## Saccharomyces cerevisiae MRPS17, Small ribosomal subunit protein uS17m

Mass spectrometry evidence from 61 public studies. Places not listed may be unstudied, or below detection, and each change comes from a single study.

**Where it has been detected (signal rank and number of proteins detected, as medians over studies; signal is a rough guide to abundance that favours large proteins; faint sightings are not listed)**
* cultured cells  rank 1500 of 3700 (45 studies, middle half 1100 to 2100)
* meiotic cells  rank 1700 of 2600 (1 study)
* colonies  rank 1700 of 2500 (1 study)

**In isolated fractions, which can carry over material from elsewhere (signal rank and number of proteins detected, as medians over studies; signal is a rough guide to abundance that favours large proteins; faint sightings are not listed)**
* cultured cells, pellet fraction (high molecular weight complexes)  rank 92 of 830 (1 study)
* cultured cells, mitochondria  rank 220 of 2000 (6 studies, 120 to 370)
* cultured cells, soluble fraction  rank 410 of 1800 (1 study)
* cultured cells, nucleus  rank 740 of 3300 (1 study)
* cultured cells, 3,000 g pellet  rank 880 of 3900 (1 study)
* cultured cells, 1,000 g pellet  rank 990 of 3900 (1 study)

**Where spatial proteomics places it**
* mitochondrion  yeast cells

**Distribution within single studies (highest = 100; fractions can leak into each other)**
* fractions of cultured cells: 3,000 g pellet 100, 1,000 g pellet 83, 6,000 g pellet 28

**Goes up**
* Zeocin vs untreated, in wild-type cells [chromatin fraction of alpha-factor G1-arrested Saccharomyces cerevisiae cells]: 1.3× (n=3)
* ethanol vs glucose as carbon source, wild type [Saccharomyces cerevisiae cells]: 2.5× (n=4)

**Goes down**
* tunicamycin (4 h) vs untreated, in rpn4 deletion cells [wild-type Saccharomyces cerevisiae cells grown in SCD medium]: 1.6× (n=4)
* nitrogen limitation (C/N 30) vs carbon limitation [Saccharomyces cerevisiae chemostat cultures at dilution rate 0.2 per hour]: 1.4× (n=2)
* nitrogen limitation (C/N 50) vs carbon limitation [Saccharomyces cerevisiae chemostat cultures at dilution rate 0.2 per hour]: 1.7× (n=2)
* nitrogen limitation (C/N 115) vs carbon limitation [Saccharomyces cerevisiae chemostat cultures at dilution rate 0.2 per hour]: 3× (n=2)
* 42 °C for 60 min vs 25 °C, Hsf1-depleted Msn2/4-deleted cells [Saccharomyces cerevisiae cells]: 1.6× (n=3)
* 2 h recovery vs YPE growth, wild type [Saccharomyces cerevisiae cells]: 1.6× (n=3)
* 10 h vs 0 h in sporulation medium [diploid SK1 budding yeast cells]: 1.6× (n=3)
* 37 °C vs 23 °C in wild type [mitochondria isolated from Saccharomyces cerevisiae YPH499 cells]: 1.9× (n=4)

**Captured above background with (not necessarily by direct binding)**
* HA-PUB1 WT pull-down vs background control pull-down [anti-HA pull-downs from Saccharomyces cerevisiae cell lysates]: 6.9× (n=5)
* Prp43-TAP pull-down vs untagged control pull-down [TAP pull-downs from Saccharomyces cerevisiae BY4741 cells grown in YPD]: quantified only in Prp43-TAP (n=4)
* FLAG-tagged Jlp2 pull-down vs HA-tagged Jlp2 control [anti-FLAG pull-downs from Saccharomyces cerevisiae cells]: 13× (n=4)
* Phb2-FLAG pull-down vs untagged wild-type control, LDS elution [anti-FLAG pull-downs from lysed mitochondria of Saccharomyces cerevisiae]: 7.2× (n=3)

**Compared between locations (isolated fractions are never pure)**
* pellet vs supernatant fraction, unstressed [high-speed sedimentation fractions of cross-linked lysate of Saccharomyces cerevisiae cells expressing Myc-tagged Tpk3]: 6.2× higher (n=3)